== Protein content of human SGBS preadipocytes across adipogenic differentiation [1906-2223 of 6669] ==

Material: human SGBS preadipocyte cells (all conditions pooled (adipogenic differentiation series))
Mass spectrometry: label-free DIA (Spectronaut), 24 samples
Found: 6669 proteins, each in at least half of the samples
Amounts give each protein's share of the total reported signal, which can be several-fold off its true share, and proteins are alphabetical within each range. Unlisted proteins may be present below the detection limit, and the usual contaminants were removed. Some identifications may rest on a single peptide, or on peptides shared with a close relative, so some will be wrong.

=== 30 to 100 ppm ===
ABCB7 – Iron-sulfur clusters transporter ABCB7, mitochondrial
ABCF3 – ATP-binding cassette sub-family F member 3
ABHD15 – Protein ABHD15
ABLIM1 – Actin-binding LIM protein 1
ACAD11 – Acyl-CoA dehydrogenase family member 11
ACBD3 – Golgi resident protein GCP60
ACIN1 – Apoptotic chromatin condensation inducer in the nucleus
ACOX2 – Peroxisomal acyl-coenzyme A oxidase 2
ACTR1A – Alpha-centractin
ACTR1B – Beta-centractin
ADAM7 – Disintegrin and metalloproteinase domain-containing protein 7
ADHFE1 – Hydroxyacid-oxoacid transhydrogenase, mitochondrial
ADI1 – Acireductone dioxygenase
ADK – Adenosine kinase
ADSL – Adenylosuccinate lyase
AGFG1 – Arf-GAP domain and FG repeat-containing protein 1
AGPAT3 – 1-acyl-sn-glycerol-3-phosphate acyltransferase gamma
AHCYL1 – S-adenosylhomocysteine hydrolase-like protein 1
AHSA1 – Activator of 90 kDa heat shock protein ATPase homolog 1
ALYREF – THO complex subunit 4
AP1G1 – AP-1 complex subunit gamma-1
AP3M1 – AP-3 complex subunit mu-1
ARMCX3 – Armadillo repeat-containing X-linked protein 3
ARPP19 – cAMP-regulated phosphoprotein 19
ATAD1 – Outer mitochondrial transmembrane helix translocase
ATP13A1 – Endoplasmic reticulum transmembrane helix translocase
ATP6V1A – V-type proton ATPase catalytic subunit A
ATP6V1G1 – V-type proton ATPase subunit G 1
BACC1 – BPTF-associated chromatin complex component 1
BGN – Biglycan
C11orf68 – UPF0696 protein C11orf68
CACNA2D1 – Voltage-dependent calcium channel subunit alpha-2/delta-1
CCDC6 – Coiled-coil domain-containing protein 6
CD109 – CD109 antigen
CD99L2 – CD99 antigen-like protein 2
CDH2 – Cadherin-2
CDK5RAP3 – CDK5 regulatory subunit-associated protein 3
CDV3 – Protein CDV3 homolog
CEP170 – Centrosomal protein of 170 kDa
CHMP4B – Charged multivesicular body protein 4b
CHURC1-FNTB – CHURC1-FNTB readthrough, Protein farnesyltransferase subunit beta
CLIP1 – CAP-Gly domain-containing linker protein 1
CLMP – CXADR-like membrane protein
CLPP – ATP-dependent Clp protease proteolytic subunit, mitochondrial
CLPX – ATP-dependent clpX-like chaperone, mitochondrial
CLU – Clusterin
CMBL – Carboxymethylenebutenolidase homolog
COG2 – Conserved oligomeric Golgi complex subunit 2
COG7 – Conserved oligomeric Golgi complex subunit 7
COMMD5 – COMM domain-containing protein 5
COPG2 – Coatomer subunit gamma-2
COPZ2 – Coatomer subunit zeta-2
COX6A1 – Cytochrome c oxidase subunit 6A1, mitochondrial
COX7A1 – Cytochrome c oxidase subunit 7A1, mitochondrial
CPOX – Oxygen-dependent coproporphyrinogen-III oxidase, mitochondrial
CREG1 – Protein CREG1
CTNND1 – Catenin delta-1
CTSL – Procathepsin L
CYP51A1 – Lanosterol 14-alpha demethylase
DCTN1 – Dynactin subunit 1
DDX21 – Nucleolar RNA helicase 2
DGLUCY – D-glutamate cyclase, mitochondrial
DHX15 – ATP-dependent RNA helicase DHX15
DKC1 – H/ACA ribonucleoprotein complex subunit DKC1
DNAJC10 – DnaJ homolog subfamily C member 10
DNAJC13 – DnaJ homolog subfamily C member 13
DNAJC19 – Mitochondrial import inner membrane translocase subunit TIM14
DNMBP – Dynamin-binding protein
DRG2 – Developmentally-regulated GTP-binding protein 2
DTD1 – D-aminoacyl-tRNA deacylase 1
EGFR – Epidermal growth factor receptor
EIF1AY – Eukaryotic translation initiation factor 1A, Y-chromosomal
EIF5B – Eukaryotic translation initiation factor 5B
ELN – Elastin
EMC2 – ER membrane protein complex subunit 2
EMC6 – ER membrane protein complex subunit 6
EMC7 – Endoplasmic reticulum membrane protein complex subunit 7
EML3 – Echinoderm microtubule-associated protein-like 3
ENAH – Protein enabled homolog
ENDOG – Endonuclease G, mitochondrial
ENG – Endoglin
ENSEMBL:ENSBTAP00000032840 – taurus) similar to apolipoprotein B, partial
ENSEMBL:ENSBTAP00000034412 – taurus) similar to C4b-binding protein alpha chain
ENY2 – Transcription and mRNA export factor ENY2
EPB41 – Protein 4.1
EXOC2 – Exocyst complex component 2
EXOC3 – Exocyst complex component 3
EXOC4 – Exocyst complex component 4
EXOC7 – Exocyst complex component 7
FABP3 – Fatty acid-binding protein, heart
FARP1 – FERM, ARHGEF and pleckstrin domain-containing protein 1
FKBP14 – Peptidyl-prolyl cis-trans isomerase FKBP14
FMC1 – Protein FMC1 homolog
FXN – Frataxin, mitochondrial
GAA – Lysosomal alpha-glucosidase
GADD45GIP1 – Large ribosomal subunit protein mL64
GALE – UDP-glucose 4-epimerase
GAPVD1 – GTPase-activating protein and VPS9 domain-containing protein 1
GATD1 – Glutamine amidotransferase-like class 1 domain-containing protein 1
GFM1 – Elongation factor G, mitochondrial
GHDC – GH3 domain-containing protein
GLRX5 – Glutaredoxin-related protein 5, mitochondrial
GMPPA – Mannose-1-phosphate guanylyltransferase regulatory subunit alpha
GMPR2 – GMP reductase 2
GNA13 – Guanine nucleotide-binding protein subunit alpha-13
GNPDA1 – Glucosamine-6-phosphate deaminase 1
GOPC – Golgi-associated PDZ and coiled-coil motif-containing protein
GSTM2 – Glutathione S-transferase Mu 2
H2AC4/H2AC7/H2AC25 – Histone H2A type 1-B/E
HACL1 – 2-hydroxyacyl-CoA lyase 1
HBS1L – HBS1-like protein
HDAC2 – Histone deacetylase 2
HDGFL3 – Hepatoma-derived growth factor-related protein 3
HEBP1 – Heme-binding protein 1
HERC4 – Probable E3 ubiquitin-protein ligase HERC4
HGF – Hepatocyte growth factor
HGH1 – Protein HGH1 homolog
HGSNAT – Heparan-alpha-glucosaminide N-acetyltransferase
HINT3 – Adenosine 5'-monophosphoramidase HINT3
HK2 – Isoform of P52789, Hexokinase
HMGCS1 – Hydroxymethylglutaryl-CoA synthase, cytoplasmic
HTATIP2 – Protein HTATIP2
HTRA2 – Serine protease HTRA2, mitochondrial
HTRA3 – Serine protease HTRA3
IAH1 – Isoamyl acetate-hydrolyzing esterase 1 homolog
IDE – Insulin-degrading enzyme
IDH3G – Isocitrate dehydrogenase [NAD] subunit gamma, mitochondrial
IPO4 – Importin-4
IPO7 – Importin-7
IREB2 – Iron-responsive element-binding protein 2
ISCU – Iron-sulfur cluster assembly enzyme ISCU
ITGB5 – Integrin beta-5
JAGN1 – Protein jagunal homolog 1
KGD4 – Alpha-ketoglutarate dehydrogenase component 4
KIF7 – Kinesin-like protein KIF7
LAMTOR2 – Ragulator complex protein LAMTOR2
LAMTOR4 – Ragulator complex protein LAMTOR4
LGMN – Legumain
LTBP1 – Latent-transforming growth factor beta-binding protein 1
LUZP1 – Leucine zipper protein 1
M6PR – Cation-dependent mannose-6-phosphate receptor
MACF1 – Isoform of Q9UPN3, Microtubule-actin cross-linking factor 1, isoforms 1/2/3/5
MAN2B1 – Lysosomal alpha-mannosidase
MAP1S – Microtubule-associated protein 1S
MAP2K2 – Dual specificity mitogen-activated protein kinase kinase 2
MARCKS – Myristoylated alanine-rich C-kinase substrate
MBOAT7 – Membrane-bound acylglycerophosphatidylinositol O-acyltransferase MBOAT7
MCAM – Cell surface glycoprotein MUC18
MCAT – Malonyl-CoA-acyl carrier protein transacylase, mitochondrial
MCU – Calcium uniporter protein, mitochondrial
METAP1 – Methionine aminopeptidase 1
METAP2 – Methionine aminopeptidase 2
MFAP4 – Microfibril-associated glycoprotein 4
MGLL – Monoglyceride lipase
MICAL1 – [F-actin]-monooxygenase MICAL1
MOB1B – MOB kinase activator 1B
MPDZ – Multiple PDZ domain protein
MPV17 – Mitochondrial inner membrane protein Mpv17
MRPL38 – Large ribosomal subunit protein mL38
MRPL48 – Large ribosomal subunit protein mL48
MRPS7 – Small ribosomal subunit protein uS7m
MRRF – Ribosome-recycling factor, mitochondrial
MT-CYB – Cytochrome b
MTCH1 – Mitochondrial carrier homolog 1
MTOR – Serine/threonine-protein kinase mTOR
MTR – Methionine synthase
MXRA8 – Matrix remodeling-associated protein 8
MYO6 – Unconventional myosin-VI
NAA15 – N-alpha-acetyltransferase 15, NatA auxiliary subunit
NAPRT – Nicotinate phosphoribosyltransferase
NCKAP1 – Nck-associated protein 1
NCOA7 – Nuclear receptor coactivator 7
NDUFA6 – NADH dehydrogenase [ubiquinone] 1 alpha subcomplex subunit 6
NEK7 – Serine/threonine-protein kinase Nek7
NIBAN1 – Protein Niban 1
NIPSNAP3B – Protein NipSnap homolog 3B
NOL3 – Nucleolar protein 3
NOP2 – 28S rRNA (cytosine(4447)-C(5))-methyltransferase
NRCAM – Neuronal cell adhesion molecule
NRDC – Nardilysin
NUDCD1 – NudC domain-containing protein 1
NUDT2 – Bis(5'-nucleosyl)-tetraphosphatase [asymmetrical]
NUP155 – Nuclear pore complex protein Nup155
NUP93 – Nuclear pore complex protein Nup93
OGA – Protein O-GlcNAcase
PAIP2 – Polyadenylate-binding protein-interacting protein 2
PARP1 – Poly [ADP-ribose] polymerase 1
PBDC1 – Protein PBDC1
PDLIM4 – PDZ and LIM domain protein 4
PEAK1 – Inactive tyrosine-protein kinase PEAK1
PFDN6 – Prefoldin subunit 6
PIK3C2A – Phosphatidylinositol 4-phosphate 3-kinase C2 domain-containing subunit alpha
PLCD1 – 1-phosphatidylinositol 4,5-bisphosphate phosphodiesterase delta-1
PLCL2 – Inactive phospholipase C-like protein 2
PLGRKT – Plasminogen receptor (KT)
PLSCR4 – Phospholipid scramblase 4
PLXNB2 – Plexin-B2
PMPCB – Mitochondrial-processing peptidase subunit beta
PNN – Pinin
PPCS – Phosphopantothenate--cysteine ligase
PPID – Peptidyl-prolyl cis-trans isomerase D
PPP1R12A – Protein phosphatase 1 regulatory subunit 12A
PPP4C – Serine/threonine-protein phosphatase 4 catalytic subunit
PRKAR2B – cAMP-dependent protein kinase type II-beta regulatory subunit
PRPF40A – Pre-mRNA-processing factor 40 homolog A
PRPSAP1 – Phosphoribosyl pyrophosphate synthase-associated protein 1
PRRC1 – Protein PRRC1
PRRC2C – Protein PRRC2C
PSAP – Prosaposin
PSMB8 – Proteasome subunit beta type-8
PSMD10 – 26S proteasome non-ATPase regulatory subunit 10
PTGES2 – Prostaglandin E synthase 2
PTPN12 – Tyrosine-protein phosphatase non-receptor type 12
PTPN23 – Tyrosine-protein phosphatase non-receptor type 23
PUF60 – Poly(U)-binding-splicing factor PUF60
PURB – Transcriptional regulator protein Pur-beta
PYCR2 – Pyrroline-5-carboxylate reductase 2
RAB1A – Ras-related protein Rab-1A
RAB9A – Ras-related protein Rab-9A
RAE1 – mRNA export factor RAE1
RANBP2 – E3 SUMO-protein ligase RanBP2
RAP1A – Ras-related protein Rap-1A
RARS2 – Probable arginine--tRNA ligase, mitochondrial
RBFOX2 – RNA binding protein fox-1 homolog 2
RBM14 – RNA-binding protein 14
RBM8A – RNA-binding protein 8A
RBMX – RNA-binding motif protein, X chromosome
RDH11 – Retinol dehydrogenase 11
REXO2 – Oligoribonuclease, mitochondrial
RPL22L1 – Ribosomal protein eL22-like
RPL27 – Large ribosomal subunit protein eL27
RPS24 – Small ribosomal subunit protein eS24
RTCB – RNA-splicing ligase RtcB homolog
RUFY1 – RUN and FYVE domain-containing protein 1
RWDD1 – RWD domain-containing protein 1
SACM1L – Phosphatidylinositol-3-phosphatase SAC1
SAMHD1 – Deoxynucleoside triphosphate triphosphohydrolase SAMHD1
SARS2 – Serine--tRNA ligase, mitochondrial
SCAMP4 – Secretory carrier-associated membrane protein 4
SCRN2 – Secernin-2
SEC23IP – SEC23-interacting protein
SEC24A – Protein transport protein Sec24A
SERPINB1 – Leukocyte elastase inhibitor
SERPINB2 – Plasminogen activator inhibitor 2
SERPINB8 – Serpin B8
SERPINE1 – Plasminogen activator inhibitor 1
SIGMAR1 – Sigma non-opioid intracellular receptor 1
SKIC2 – Superkiller complex protein 2
SLC25A10 – Mitochondrial dicarboxylate carrier
SLC25A13 – Electrogenic aspartate/glutamate antiporter SLC25A13, mitochondrial
SLC25A46 – Mitochondrial outer membrane protein SLC25A46
SLC39A7 – Zinc transporter SLC39A7
SMIM15 – Small integral membrane protein 15
SMU1 – WD40 repeat-containing protein SMU1
SNRPB/SNRPN – Small nuclear ribonucleoprotein-associated proteins B and B'
SNX11 – Sorting nexin-11
SNX18 – Sorting nexin-18
SNX29 – Sorting nexin-29
SNX5 – Sorting nexin-5
SPON1 – Spondin-1
SRPRA – Signal recognition particle receptor subunit alpha
SRSF6 – Serine/arginine-rich splicing factor 6
SRSF9 – Serine/arginine-rich splicing factor 9
SSRP1 – FACT complex subunit SSRP1
STAM – Signal transducing adapter molecule 1
STAT5B – Signal transducer and activator of transcription 5B
STAU1 – Double-stranded RNA-binding protein Staufen homolog 1
STX4 – Syntaxin-4
STX6 – Syntaxin-6
SUMF1 – Formylglycine-generating enzyme
SUMO1 – Small ubiquitin-related modifier 1
SUPT16H – FACT complex subunit SPT16
SYNE3 – Nesprin-3
SYNGR2 – Synaptogyrin-2
TACO1 – Translational activator of cytochrome c oxidase 1
TBC1D2B – TBC1 domain family member 2B
TBC1D9B – TBC1 domain family member 9B
TBCD – Tubulin-specific chaperone D
TBL2 – Transducin beta-like protein 2
TCIRG1 – V-type proton ATPase 116 kDa subunit a 3
TFCP2 – Alpha-globin transcription factor CP2
TGFBR1 – TGF-beta receptor type-1
THOP1 – Thimet oligopeptidase
THTPA – Thiamine-triphosphatase
TMCC3 – Transmembrane and coiled-coil domain protein 3
TMEM120A – Transmembrane protein 120A
TMEM126A – Transmembrane protein 126A
TMEM161A – Transmembrane protein 161A
TMEM256 – Transmembrane protein 256
TMPO – Lamina-associated polypeptide 2, isoforms beta/gamma
TMX4 – Thioredoxin-related transmembrane protein 4
TOM1 – Target of Myb1 membrane trafficking protein
TPP2 – Tripeptidyl-peptidase 2
TRADD – Tumor necrosis factor receptor type 1-associated DEATH domain protein
TSNAX – Translin-associated protein X
TTN – Titin
TWF1 – Twinfilin-1
UBA5 – Ubiquitin-like modifier-activating enzyme 5
UBA7 – Ubiquitin-like modifier-activating enzyme 7
UBAP2L – Ubiquitin-associated protein 2-like
UBE2R2 – Ubiquitin-conjugating enzyme E2 R2
UBE3C – Ubiquitin-protein ligase E3C
UBR4 – E3 ubiquitin-protein ligase UBR4
UBXN7 – UBX domain-containing protein 7
USE1 – Vesicle transport protein USE1
VPS28 – Vacuolar protein sorting-associated protein 28 homolog
VTI1A – Vesicle transport through interaction with t-SNAREs homolog 1A
WASHC2C – WASH complex subunit 2C
WASHC4 – WASH complex subunit 4
WBP2 – WW domain-binding protein 2
WDFY1 – WD repeat and FYVE domain-containing protein 1
WNK1 – Serine/threonine-protein kinase WNK1
XPNPEP1 – Xaa-Pro aminopeptidase 1
XRCC1 – DNA repair protein XRCC1
YARS2 – Tyrosine--tRNA ligase, mitochondrial
YIPF6 – Protein YIPF6
ZNF207 – BUB3-interacting and GLEBS motif-containing protein ZNF207
ZRANB2 – Zinc finger Ran-binding domain-containing protein 2